**Proteome of the young adult mouse right ventricle [1-385 of 4627]**

Male C57BL/6J mice aged 3 months had their hearts perfused with cold saline and divided into five anatomical regions. This page describes the right ventricle, which pumps blood to the lungs. Proteins were quantified by label-free data-independent acquisition mass spectrometry.

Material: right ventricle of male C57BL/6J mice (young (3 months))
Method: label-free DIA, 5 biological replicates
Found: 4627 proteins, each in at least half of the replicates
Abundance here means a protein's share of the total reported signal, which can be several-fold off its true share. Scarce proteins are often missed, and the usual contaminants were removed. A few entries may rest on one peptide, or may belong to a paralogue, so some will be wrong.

Myl3 (Myosin light chain 3): 3.7%; Myl2 (Myosin regulatory light chain 2, ventricular/cardiac muscle isoform): 3.3%; Atp5f1a (ATP synthase F(1) complex subunit alpha, mitochondrial): 3.2%; Myh6 (Myosin-6): 3%; Tpm1 (Tropomyosin alpha-1 chain): 2.4%; Atp5f1b (ATP synthase F(1) complex catalytic subunit beta, mitochondrial): 2.1%; Fabp3 (Fatty acid-binding protein, heart): 1.8%; Mdh2 (Malate dehydrogenase, mitochondrial): 1.7%; H4c1 (Histone H4): 1.6%; Atp5mf (ATP synthase F(0) complex subunit f, mitochondrial): 1.5%; Mdh1 (Malate dehydrogenase, cytoplasmic): 1.5%.
Idh2 (Isocitrate dehydrogenase [NADP], mitochondrial): 1.3%; Aco2 (Aconitate hydratase, mitochondrial): 1.2%; Slc25a4 (ADP/ATP translocase 1): 1.2%; Mb (Myoglobin): 1.1%; Hadhb (Trifunctional enzyme subunit beta, mitochondrial): 0.96%; Ndufa4 (Cytochrome c oxidase subunit NDUFA4): 0.87%; Tnni3 (Troponin I, cardiac muscle): 0.87%; Acta1 (Actin, alpha skeletal muscle): 0.86%; Ldhb (L-lactate dehydrogenase B chain): 0.84%; Atp2a2 (Sarcoplasmic/endoplasmic reticulum calcium ATPase 2): 0.82%; Cox6b1 (Cytochrome c oxidase subunit 6B1): 0.81%.
Tnnt2 (Troponin T, cardiac muscle): 0.79%; Cs (Citrate synthase, mitochondrial): 0.79%; Acaa2 (3-ketoacyl-CoA thiolase, mitochondrial): 0.78%; Atp5po (ATP synthase peripheral stalk subunit OSCP, mitochondrial): 0.74%; Ckm (Creatine kinase M-type): 0.73%; Etfa (Electron transfer flavoprotein subunit alpha, mitochondrial): 0.71%; Alb (Albumin): 0.68%; Hbb-b1 (Hemoglobin subunit beta-1): 0.67%; Atp5pd (ATP synthase peripheral stalk subunit d, mitochondrial): 0.64%; Actn2 (Alpha-actinin-2): 0.61%; Acadm (Medium-chain specific acyl-CoA dehydrogenase, mitochondrial): 0.58%.
Ckmt2 (Creatine kinase S-type, mitochondrial): 0.55%; Cryab (Alpha-crystallin B chain): 0.55%; Atp5f1d (ATP synthase F(1) complex subunit delta, mitochondrial): 0.53%; Hadh (Hydroxyacyl-coenzyme A dehydrogenase, mitochondrial): 0.53%; Slc25a3 (Solute carrier family 25 member 3): 0.5%; Hadha (Trifunctional enzyme subunit alpha, mitochondrial): 0.49%; Gapdh (Glyceraldehyde-3-phosphate dehydrogenase): 0.49%; Cox6c (Cytochrome c oxidase subunit 6C): 0.45%; Ndufa13 (NADH dehydrogenase [ubiquinone] 1 alpha subcomplex subunit 13): 0.45%; Etfb (Electron transfer flavoprotein subunit beta): 0.43%; Idh3a (Isocitrate dehydrogenase [NAD] subunit alpha, mitochondrial): 0.41%.
Pdha1 (Pyruvate dehydrogenase E1 component subunit alpha, somatic form, mitochondrial): 0.41%; Dlst (Dihydrolipoyllysine-residue succinyltransferase component of 2-oxoglutarate dehydrogenase complex, mitochondrial): 0.4%; Uqcrc2 (Cytochrome b-c1 complex subunit 2, mitochondrial): 0.39%; Vdac1 (Non-selective voltage-gated ion channel VDAC1): 0.38%; Aldoa (Fructose-bisphosphate aldolase A): 0.37%; Atp5pb (ATP synthase peripheral stalk subunit b, mitochondrial): 0.37%; Fhl2 (Four and a half LIM domains protein 2): 0.37%; Got2 (Aspartate aminotransferase, mitochondrial): 0.37%; Acadl (Long-chain specific acyl-CoA dehydrogenase, mitochondrial): 0.36%; Mybpc3 (Myosin-binding protein C, cardiac-type): 0.36%; Cycs (Cytochrome c, somatic): 0.36%.
Decr1 (2,4-dienoyl-CoA reductase [(3E)-enoyl-CoA-producing], mitochondrial): 0.33%; Acsl1 (Long-chain-fatty-acid--CoA ligase 1): 0.33%; Des (Desmin): 0.31%; Atp5pf (ATP synthase peripheral stalk subunit F6, mitochondrial): 0.31%; Pygm (Glycogen phosphorylase, muscle form): 0.31%; Sdhb (Succinate dehydrogenase [ubiquinone] iron-sulfur subunit, mitochondrial): 0.3%; Ak1 (Adenylate kinase isoenzyme 1): 0.29%; Atp5f1c (ATP synthase F(1) complex subunit gamma, mitochondrial): 0.29%; Cox4i1 (Cytochrome c oxidase subunit 4 isoform 1, mitochondrial): 0.29%; Uqcrb (Cytochrome b-c1 complex subunit 7): 0.29%; Uqcrc1 (Cytochrome b-c1 complex subunit 1, mitochondrial): 0.29%.
Mtco2 (Cytochrome c oxidase subunit 2): 0.28%; Acads (Short-chain specific acyl-CoA dehydrogenase, mitochondrial): 0.27%; Sucla2 (Succinate--CoA ligase [ADP-forming] subunit beta, mitochondrial): 0.27%; Ndufb8 (NADH dehydrogenase [ubiquinone] 1 beta subcomplex subunit 8, mitochondrial): 0.27%; Fh (Fumarate hydratase, mitochondrial): 0.27%; Tnnc1 (Troponin C, slow skeletal and cardiac muscles): 0.27%; Echs1 (Enoyl-CoA hydratase, mitochondrial): 0.26%; Ldb3 (LIM domain-binding protein 3): 0.26%; Ndufs1 (NADH-ubiquinone oxidoreductase 75 kDa subunit, mitochondrial): 0.26%; Vdac2 (Non-selective voltage-gated ion channel VDAC2): 0.25%; Eno3 (Beta-enolase): 0.25%.
Eci1 (Enoyl-CoA delta isomerase 1, mitochondrial): 0.25%; Pkm (Pyruvate kinase PKM): 0.24%; Oxct1 (Succinyl-CoA:3-ketoacid coenzyme A transferase 1, mitochondrial): 0.24%; Ndufs7 (NADH dehydrogenase [ubiquinone] iron-sulfur protein 7, mitochondrial): 0.24%; Mtatp8 (ATP synthase F(0) complex subunit 8): 0.23%; Actb/Actg1 (Actin, cytoplasmic 1): 0.23%; Sdha (Succinate dehydrogenase [ubiquinone] flavoprotein subunit, mitochondrial): 0.23%; Got1 (Aspartate aminotransferase, cytoplasmic): 0.22%; Pdhb (Pyruvate dehydrogenase E1 component subunit beta, mitochondrial): 0.22%; Acadvl (Very long-chain specific acyl-CoA dehydrogenase, mitochondrial): 0.22%; Cox7a1 (Cytochrome c oxidase subunit 7A1, mitochondrial): 0.22%.
Cpt1b (Carnitine O-palmitoyltransferase 1, muscle isoform): 0.21%; Ndufa10 (NADH dehydrogenase [ubiquinone] 1 alpha subcomplex subunit 10, mitochondrial): 0.21%; Ndufv1 (NADH dehydrogenase [ubiquinone] flavoprotein 1, mitochondrial): 0.21%; Etfdh (Electron transfer flavoprotein-ubiquinone oxidoreductase, mitochondrial): 0.2%; Acat1 (Acetyl-CoA acetyltransferase, mitochondrial): 0.2%; Atp1a1 (Sodium/potassium-transporting ATPase subunit alpha-1): 0.2%; Hba (Hemoglobin subunit alpha): 0.2%; Ndufb11 (NADH dehydrogenase [ubiquinone] 1 beta subcomplex subunit 11, mitochondrial): 0.19%; Ogdh (2-oxoglutarate dehydrogenase complex component E1): 0.19%; Tufm (Elongation factor Tu, mitochondrial): 0.19%; Hspe1 (10 kDa heat shock protein, mitochondrial): 0.18%.
Pdlim5 (PDZ and LIM domain protein 5): 0.18%; Ndufs3 (NADH dehydrogenase [ubiquinone] iron-sulfur protein 3, mitochondrial): 0.17%; Ndufb4 (NADH dehydrogenase [ubiquinone] 1 beta subcomplex subunit 4): 0.17%; Atp5f1e (ATP synthase F(1) complex subunit epsilon, mitochondrial): 0.17%; Nme2 (Nucleoside diphosphate kinase B): 0.17%; Atp5mj (ATP synthase F(0) complex subunit j, mitochondrial): 0.17%; Idh3g (Isocitrate dehydrogenase [NAD] subunit gamma 1, mitochondrial): 0.16%; Pgam2 (Phosphoglycerate mutase 2): 0.16%; Ndufv2 (NADH dehydrogenase [ubiquinone] flavoprotein 2, mitochondrial): 0.16%; Vdac3 (Non-selective voltage-gated ion channel VDAC3): 0.16%; Atp5mk (ATP synthase F(0) complex subunit k, mitochondrial): 0.15%.
Ndufb3 (NADH dehydrogenase [ubiquinone] 1 beta subcomplex subunit 3): 0.15%; Atp5mg (ATP synthase F(0) complex subunit g, mitochondrial): 0.15%; Slc25a11 (Mitochondrial 2-oxoglutarate/malate carrier protein): 0.15%; Cox7c (Cytochrome c oxidase subunit 7C, mitochondrial): 0.15%; Immt (MICOS complex subunit Mic60): 0.15%; Ttn (Titin): 0.15%; Ndufs2 (NADH dehydrogenase [ubiquinone] iron-sulfur protein 2, mitochondrial): 0.15%; Casq2 (Calsequestrin-2): 0.14%; Hsp90ab1 (Heat shock protein HSP 90-beta): 0.14%; Tpi1 (Triosephosphate isomerase): 0.14%; Vim (Vimentin): 0.14%.
Hspa8 (Heat shock cognate 71 kDa protein): 0.14%; Mtnd1 (NADH-ubiquinone oxidoreductase chain 1): 0.14%; Ywhaz (14-3-3 protein zeta/delta): 0.14%; Hspd1 (60 kDa heat shock protein, mitochondrial): 0.14%; Slc25a12 (Electrogenic aspartate/glutamate antiporter SLC25A12, mitochondrial): 0.13%; Nipsnap2 (Protein NipSnap homolog 2): 0.13%; Cox7a2 (Cytochrome c oxidase subunit 7A2, mitochondrial): 0.13%; Crat (Carnitine O-acetyltransferase): 0.13%; Serpina1d (Alpha-1-antitrypsin 1-4): 0.13%; Gstm2 (Glutathione S-transferase Mu 2): 0.13%; Ndufa9 (NADH dehydrogenase [ubiquinone] 1 alpha subcomplex subunit 9, mitochondrial): 0.13%.
Prdx3 (Thioredoxin-dependent peroxide reductase, mitochondrial): 0.12%; Myoz2 (Myozenin-2): 0.12%; Ndufb7 (NADH dehydrogenase [ubiquinone] 1 beta subcomplex subunit 7): 0.12%; Slc25a5 (ADP/ATP translocase 2): 0.12%; Rps27a (Ubiquitin-ribosomal protein eS31 fusion protein): 0.12%; Pgk1 (Phosphoglycerate kinase 1): 0.12%; Cd36 (Platelet glycoprotein 4): 0.12%; Srl (Sarcalumenin): 0.12%; Sod2 (Superoxide dismutase [Mn], mitochondrial): 0.12%; Ndufa12 (NADH dehydrogenase [ubiquinone] 1 alpha subcomplex subunit 12): 0.11%; Ivd (Isovaleryl-CoA dehydrogenase, mitochondrial): 0.11%.
Coq9 (Ubiquinone biosynthesis protein COQ9, mitochondrial): 0.11%; Chchd3 (MICOS complex subunit Mic19): 0.11%; Fth1 (Ferritin heavy chain): 0.11%; Ndufa3 (NADH dehydrogenase [ubiquinone] 1 alpha subcomplex subunit 3): 0.11%; Aldh2 (Aldehyde dehydrogenase, mitochondrial): 0.11%; Ndrg2 (Protein NDRG2): 0.11%; Aldh6a1 (Methylmalonate-semialdehyde/malonate-semialdehyde dehydrogenase [acylating], mitochondrial): 0.11%; Acot2 (Acyl-coenzyme A thioesterase 2, mitochondrial): 0.11%; Ppia (Peptidyl-prolyl cis-trans isomerase A): 0.11%; Suclg1 (Succinate--CoA ligase [ADP/GDP-forming] subunit alpha, mitochondrial): 0.11%; Uqcrfs1 (Cytochrome b-c1 complex subunit Rieske, mitochondrial): 0.1%.
Ndufb5 (NADH dehydrogenase [ubiquinone] 1 beta subcomplex subunit 5, mitochondrial): 0.1%; Ldha (L-lactate dehydrogenase A chain): 0.1%; Dlat (Dihydrolipoyllysine-residue acetyltransferase component of pyruvate dehydrogenase complex, mitochondrial): 0.1%; Mif (Macrophage migration inhibitory factor): 0.1%; Prdx6 (Peroxiredoxin-6): 0.1%; Sdhc (Succinate dehydrogenase cytochrome b560 subunit, mitochondrial): 0.098%; Phb1 (Prohibitin 1): 0.097%; Gstm1 (Glutathione S-transferase Mu 1): 0.097%; Eef1a2 (Elongation factor 1-alpha 2): 0.094%; Macrod1 (ADP-ribose glycohydrolase MACROD1): 0.089%; Cavin1 (Caveolae-associated protein 1): 0.088%.
Hspb1 (Heat shock protein beta-1): 0.088%; Slc25a20 (Mitochondrial carnitine/acylcarnitine carrier protein): 0.088%; Gpi (Glucose-6-phosphate isomerase): 0.088%; Atp5me (ATP synthase F(0) complex subunit e, mitochondrial): 0.087%; Tubb4b (Tubulin beta-4B chain): 0.086%; Hspa5 (Endoplasmic reticulum chaperone BiP): 0.086%; Acot13 (Acyl-coenzyme A thioesterase 13): 0.085%; H2ac20/Hist2h2aa1 (Histone H2A type 2-C): 0.084%; Ndufa7 (NADH dehydrogenase [ubiquinone] 1 alpha subcomplex subunit 7): 0.083%; Prdx1 (Peroxiredoxin-1): 0.083%; Cisd1 (CDGSH iron-sulfur domain-containing protein 1): 0.081%.
Ndufab1 (Acyl carrier protein, mitochondrial): 0.081%; Pygb (Glycogen phosphorylase, brain form): 0.081%; Samm50 (Sorting and assembly machinery component 50 homolog): 0.081%; Auh (Methylglutaconyl-CoA hydratase, mitochondrial): 0.08%; Akr1b1 (Aldo-keto reductase family 1 member B1): 0.079%; Myom1 (Myomesin-1): 0.078%; Ndufs4 (NADH dehydrogenase [ubiquinone] iron-sulfur protein 4, mitochondrial): 0.078%; Pfn1 (Profilin-1): 0.076%; Hspa9 (Stress-70 protein, mitochondrial): 0.075%; Mtch2 (Mitochondrial carrier homolog 2): 0.075%; Hsd17b10 (3-hydroxyacyl-CoA dehydrogenase type-2): 0.075%.
Rab1b (Ras-related protein Rab-1B): 0.074%; Msn (Moesin): 0.074%; Phb2 (Prohibitin-2): 0.072%; Mt-Cyb (Cytochrome b): 0.072%; Pfkm (ATP-dependent 6-phosphofructokinase, muscle type): 0.072%; Slc25a13 (Electrogenic aspartate/glutamate antiporter SLC25A13, mitochondrial): 0.071%; Apoo (MICOS complex subunit Mic26): 0.071%; Cav1 (Caveolin-1): 0.071%; Cox5b (Cytochrome c oxidase subunit 5B, mitochondrial): 0.071%; Ndufs8 (NADH dehydrogenase [ubiquinone] iron-sulfur protein 8, mitochondrial): 0.071%; Prdx2 (Peroxiredoxin-2): 0.069%.
Aqp1 (Aquaporin-1): 0.068%; Pgm1 (Phosphoglucomutase-1): 0.068%; Tf (Serotransferrin): 0.067%; Trim72 (Tripartite motif-containing protein 72): 0.066%; Ephx2 (Bifunctional epoxide hydrolase 2): 0.065%; Prdx5 (Peroxiredoxin-5, mitochondrial): 0.064%; Selenbp1 (Methanethiol oxidase): 0.063%; Mtfp1 (Mitochondrial fission process protein 1): 0.061%; Acad10 (Acyl-CoA dehydrogenase family member 10): 0.06%; Apoa1 (Apolipoprotein A-I): 0.059%; Anxa6 (Annexin A6): 0.059%.
Cpt2 (Carnitine O-palmitoyltransferase 2, mitochondrial): 0.058%; Cfl1 (Cofilin-1): 0.058%; Acss1 (Acetyl-coenzyme A synthetase 2-like, mitochondrial): 0.058%; Rab6a (Ras-related protein Rab-6A): 0.058%; Hspb6 (Heat shock protein beta-6): 0.057%; Pln (Phospholamban): 0.057%; Hnrnpa2b1 (Heterogeneous nuclear ribonucleoproteins A2/B1): 0.055%; Eci2 (Enoyl-CoA delta isomerase 2): 0.055%; Coq8a (Atypical kinase COQ8A, mitochondrial): 0.054%; Ywhae (14-3-3 protein epsilon): 0.054%; Nebl (Nebulette): 0.053%.
Eef2 (Elongation factor 2): 0.052%; Anxa5 (Annexin A5): 0.051%; Bcat2 (Branched-chain-amino-acid aminotransferase, mitochondrial): 0.051%; Cyc1 (Cytochrome c1, heme protein, mitochondrial): 0.05%; Vcl (Vinculin): 0.05%; Lmna (Prelamin-A/C): 0.05%; Rpl27a (Large ribosomal subunit protein uL15): 0.048%; Dld (Dihydrolipoyl dehydrogenase, mitochondrial): 0.047%; Pebp1 (Phosphatidylethanolamine-binding protein 1): 0.047%; Hspg2 (Basement membrane-specific heparan sulfate proteoglycan core protein): 0.047%; Gsta4 (Glutathione S-transferase A4): 0.046%.
Gnb2 (Guanine nucleotide-binding protein G(I)/G(S)/G(T) subunit beta-2): 0.046%; Txn (Thioredoxin): 0.046%; Fam162a (Protein FAM162A): 0.045%; Ech1 (Delta(3,5)-Delta(2,4)-dienoyl-CoA isomerase, mitochondrial): 0.045%; Uqcrh (Cytochrome b-c1 complex subunit 6, mitochondrial): 0.045%; Hibch (3-hydroxyisobutyryl-CoA hydrolase, mitochondrial): 0.045%; Eno1 (Alpha-enolase): 0.045%; Hsd17b8 ((3R)-3-hydroxyacyl-CoA dehydrogenase): 0.045%; Rap1a/Rap1b (Ras-related protein Rap-1A): 0.044%; Gstk1 (Glutathione S-transferase kappa 1): 0.044%; Hk1 (Hexokinase-1): 0.044%.
Gsto1 (Glutathione S-transferase omega-1): 0.044%; Col6a1 (Collagen alpha-1(VI) chain): 0.043%; Pcca (Propionyl-CoA carboxylase alpha chain, mitochondrial): 0.043%; Bdh1 (D-beta-hydroxybutyrate dehydrogenase, mitochondrial): 0.043%; Naxe (NAD(P)H-hydrate epimerase): 0.042%; Ndufa5 (NADH dehydrogenase [ubiquinone] 1 alpha subcomplex subunit 5): 0.041%; Capza2 (F-actin-capping protein subunit alpha-2): 0.04%; Cfl2 (Cofilin-2): 0.04%; Arf5 (ADP-ribosylation factor 5): 0.04%; Tuba4a (Tubulin alpha-4A chain): 0.04%; Sptan1 (Spectrin alpha chain, non-erythrocytic 1): 0.039%.
Nid1 (Nidogen-1): 0.039%; Ctsd (Cathepsin D): 0.039%; Coq7 (NADPH-dependent 3-demethoxyubiquinone 3-hydroxylase, mitochondrial): 0.038%; Lamb1 (Laminin subunit beta-1): 0.038%; Gpx4 (Phospholipid hydroperoxide glutathione peroxidase GPX4): 0.038%; Ywhag (14-3-3 protein gamma): 0.037%; Arf3/Arf1 (ADP-ribosylation factor 3): 0.037%; Lama2 (Laminin subunit alpha-2): 0.036%; Suclg2 (Succinate--CoA ligase [GDP-forming] subunit beta, mitochondrial): 0.036%; Clybl (Citramalyl-CoA lyase, mitochondrial): 0.035%; Ndufa11 (NADH dehydrogenase [ubiquinone] 1 alpha subcomplex subunit 11): 0.035%.
Glud1 (Glutamate dehydrogenase 1, mitochondrial): 0.035%; Ak2 (Adenylate kinase 2, mitochondrial): 0.035%; Rps6 (Small ribosomal subunit protein eS6): 0.035%; Atp1b1 (Sodium/potassium-transporting ATPase subunit beta-1): 0.034%; Ppp2r1a (Serine/threonine-protein phosphatase 2A 65 kDa regulatory subunit A alpha isoform): 0.034%; Ndufs5 (NADH dehydrogenase [ubiquinone] iron-sulfur protein 5): 0.034%; Mtnd4 (NADH-ubiquinone oxidoreductase chain 4): 0.034%; Mpc2 (Mitochondrial pyruvate carrier 2): 0.033%; Apool (MICOS complex subunit Mic27): 0.033%; Hint1 (Adenosine 5'-monophosphoramidase HINT1): 0.033%; Glo1 (Lactoylglutathione lyase): 0.033%.
Hsp90b1 (Endoplasmin): 0.033%; Ryr2 (Ryanodine receptor 2): 0.033%; Ndufa6 (NADH dehydrogenase [ubiquinone] 1 alpha subcomplex subunit 6): 0.033%; Sdr39u1 (Epimerase family protein SDR39U1): 0.032%; Bckdhb (2-oxoisovalerate dehydrogenase subunit beta, mitochondrial): 0.032%; Spr (Sepiapterin reductase): 0.032%; Adprhl1 (Inactive ADP-ribosyltransferase ARH2): 0.032%; Rpl7 (Large ribosomal subunit protein uL30): 0.032%; Lamc1 (Laminin subunit gamma-1): 0.032%; Qdpr (Dihydropteridine reductase): 0.032%; Rps18 (Small ribosomal subunit protein uS13): 0.032%.
Gyg1 (Glycogenin-1): 0.031%; Scp2 (Sterol carrier protein 2): 0.031%; Capzb (F-actin-capping protein subunit beta): 0.031%; Bckdha (2-oxoisovalerate dehydrogenase subunit alpha, mitochondrial): 0.031%; Fabp4 (Fatty acid-binding protein, adipocyte): 0.031%; Vcp (Transitional endoplasmic reticulum ATPase): 0.031%; Rpl18 (Large ribosomal subunit protein eL18): 0.031%; Ckb (Creatine kinase B-type): 0.03%; Tmem65 (Transmembrane protein 65): 0.03%; Ftl1 (Ferritin light chain 1): 0.03%; Sar1b (Small COPII coat GTPase SAR1B): 0.029%.
Hsdl2 (Hydroxysteroid dehydrogenase-like protein 2): 0.029%; Dnm1l (Dynamin-1-like protein): 0.029%; Sptbn1 (Spectrin beta chain, non-erythrocytic 1): 0.029%; Dhrs4 (Dehydrogenase/reductase SDR family member 4): 0.029%; Bsg (Basigin): 0.029%; Col6a2 (Collagen alpha-2(VI) chain): 0.029%; Rac1 (Ras-related C3 botulinum toxin substrate 1): 0.029%; Gatd3 (Glutamine amidotransferase-like class 1 domain-containing protein 3, mitochondrial): 0.028%; Hnrnpa3 (Heterogeneous nuclear ribonucleoprotein A3): 0.028%; Serpina1a/Serpina1c (Alpha-1-antitrypsin 1-1): 0.028%; Dstn (Destrin): 0.028%.
Mccc1 (Methylcrotonoyl-CoA carboxylase subunit alpha, mitochondrial): 0.028%; Wdr1 (WD repeat-containing protein 1): 0.028%; Eef1d (Elongation factor 1-delta): 0.028%; Rpl6 (Large ribosomal subunit protein eL6): 0.028%; Hint2 (Adenosine 5'-monophosphoramidase HINT2): 0.028%; Rpl14 (Large ribosomal subunit protein eL14): 0.028%; Mccc2 (Methylcrotonoyl-CoA carboxylase beta chain, mitochondrial): 0.028%; Ethe1 (Persulfide dioxygenase ETHE1, mitochondrial): 0.028%; Cltc (Clathrin heavy chain 1): 0.028%; Prdx4 (Peroxiredoxin-4): 0.028%; Rpl26 (Large ribosomal subunit protein uL24): 0.028%.
Ndufb9 (NADH dehydrogenase [ubiquinone] 1 beta subcomplex subunit 9): 0.028%; Rpl22 (Large ribosomal subunit protein eL22): 0.028%; Hhatl (Protein-cysteine N-palmitoyltransferase HHAT-like protein): 0.028%; Ndufs6 (NADH dehydrogenase [ubiquinone] iron-sulfur protein 6, mitochondrial): 0.027%; Fkbp3 (Peptidyl-prolyl cis-trans isomerase FKBP3): 0.027%; Acadsb (Short/branched chain specific acyl-CoA dehydrogenase, mitochondrial): 0.027%; Timm13 (Mitochondrial import inner membrane translocase subunit Tim13): 0.027%; Slc16a1 (Monocarboxylate transporter 1): 0.027%; Sorbs2 (Sorbin and SH3 domain-containing protein 2): 0.027%; Tomm40 (Mitochondrial import receptor subunit TOM40 homolog): 0.027%; Rpl13 (Large ribosomal subunit protein eL13): 0.027%.
Pdk2 ([Pyruvate dehydrogenase (acetyl-transferring)] kinase isozyme 2, mitochondrial): 0.027%; Plec (Plectin): 0.027%; Esd (S-formylglutathione hydrolase): 0.027%; Dnaja3 (DnaJ homolog subfamily A member 3, mitochondrial): 0.027%; Anxa2 (Annexin A2): 0.026%; Pccb (Propionyl-CoA carboxylase beta chain, mitochondrial): 0.026%; Fbn1 (Fibrillin-1): 0.026%; Rpl11 (Large ribosomal subunit protein uL5): 0.026%; Uqcrq (Cytochrome b-c1 complex subunit 8): 0.026%; Gna13 (Guanine nucleotide-binding protein subunit alpha-13): 0.026%; Abhd11 (sn-1-specific diacylglycerol lipase ABHD11): 0.026%.
Kyat3 (Kynurenine--oxoglutarate transaminase 3): 0.025%; Ugp2 (UTP--glucose-1-phosphate uridylyltransferase): 0.025%; Lpl (Lipoprotein lipase): 0.025%; Rack1 (Small ribosomal subunit protein RACK1): 0.025%; Hk2 (Hexokinase-2): 0.025%; H1-4 (Histone H1.4): 0.025%; Dsp (Desmoplakin): 0.024%; Tgm2 (Protein-glutamine gamma-glutamyltransferase 2): 0.024%; Nceh1 (Neutral cholesterol ester hydrolase 1): 0.024%; Grhpr (Glyoxylate reductase/hydroxypyruvate reductase): 0.024%; Adipoq (Adiponectin): 0.024%.
Myl6 (Myosin light polypeptide 6): 0.024%; Ehd4 (EH domain-containing protein 4): 0.024%; Pdia3 (Protein disulfide-isomerase A3): 0.024%; Col4a2 (Collagen alpha-2(IV) chain): 0.024%; Dbt (Lipoamide acyltransferase component of branched-chain alpha-keto acid dehydrogenase complex, mitochondrial): 0.024%; Ppp2cb (Serine/threonine-protein phosphatase 2A catalytic subunit beta isoform): 0.024%; Rps9 (Small ribosomal subunit protein uS4): 0.024%; Ptges3 (Prostaglandin E synthase 3): 0.024%; Pdhx (Pyruvate dehydrogenase protein X component, mitochondrial): 0.024%; Jup (Junction plakoglobin): 0.023%; Aifm1 (Apoptosis-inducing factor 1, mitochondrial): 0.023%.
Plin3 (Perilipin-3): 0.023%; Lonp1 (Lon protease homolog, mitochondrial): 0.023%; Mtx2 (Metaxin-2): 0.023%; Lrpprc (Leucine-rich PPR motif-containing protein, mitochondrial): 0.023%; Rpl24 (Large ribosomal subunit protein eL24): 0.023%; Acad9 (Complex I assembly factor ACAD9, mitochondrial): 0.023%; Vps26a (Vacuolar protein sorting-associated protein 26A): 0.023%; Sccpdh (Saccharopine dehydrogenase-like oxidoreductase): 0.023%; Rps4x (Small ribosomal subunit protein eS4): 0.023%; Lamb2 (Laminin subunit beta-2): 0.023%; Aldh5a1 (Succinate-semialdehyde dehydrogenase, mitochondrial): 0.023%.
Calr (Calreticulin): 0.023%; Vwa8 (von Willebrand factor A domain-containing protein 8): 0.022%; Csrp3 (Cysteine and glycine-rich protein 3): 0.022%; Rpl12 (Large ribosomal subunit protein uL11): 0.022%; Mgst3 (Glutathione S-transferase 3, mitochondrial): 0.022%; Rpl4 (Large ribosomal subunit protein uL4): 0.022%; Maob (Amine oxidase [flavin-containing] B): 0.022%; Mpi (Mannose-6-phosphate isomerase): 0.022%; Eef1g (Elongation factor 1-gamma): 0.022%; Flnc (Filamin-C): 0.022%; Sdhd (Succinate dehydrogenase [ubiquinone] cytochrome b small subunit, mitochondrial): 0.022%.

Ventricular myosin light chains, cardiac myosin heavy chain, troponins and mitochondrial energy enzymes (ATP synthase, malate dehydrogenases, aconitase) dominate the list. Albumin and hemoglobin indicate residual blood in the tissue.